== Rattus norvegicus Zfyve9, Zinc finger FYVE domain-containing protein ==

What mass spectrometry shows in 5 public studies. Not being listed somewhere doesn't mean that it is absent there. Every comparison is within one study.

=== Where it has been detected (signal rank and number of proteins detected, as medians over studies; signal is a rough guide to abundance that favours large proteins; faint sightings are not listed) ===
• INS-1E cells [rank 2400 of 10000 (1 study)]
• frontal cortex [rank 2800 of 6700 (1 study)]
• hippocampus [rank 3700 of 8000 (3 studies, 3500 to 5300)]

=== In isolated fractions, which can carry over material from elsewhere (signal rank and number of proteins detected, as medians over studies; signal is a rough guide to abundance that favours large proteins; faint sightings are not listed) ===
• INS-1E cells, membranes [rank 2600 of 9300 (1 study)]

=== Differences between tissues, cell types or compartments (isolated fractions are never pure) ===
• nucleus vs total lysate [Rattus norvegicus INS-1E cells]: 1.8× lower (n=3)